acylphosphatase (PF3D7_1111500) in Plasmodium falciparum

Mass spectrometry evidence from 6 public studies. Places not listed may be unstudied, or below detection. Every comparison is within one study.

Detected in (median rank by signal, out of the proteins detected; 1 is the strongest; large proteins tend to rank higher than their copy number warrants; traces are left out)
• stage V gametocytes — #260 of 2300 (1 study)
• cultured cells — #780 of 3800 (2 studies, 500 to 1000)
• asexual blood stage (Plasmodium falciparum with Homo sapiens) — #1100 of 5900 (1 study)
• gametocytes — #1100 of 4300 (1 study)
• cultured cells (Plasmodium falciparum with Homo sapiens) — #1500 of 2500 (1 study)

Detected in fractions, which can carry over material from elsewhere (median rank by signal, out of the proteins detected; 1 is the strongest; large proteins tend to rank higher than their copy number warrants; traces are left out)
• gametocytes, 25-35% sucrose fraction — #250 of 1600 (1 study)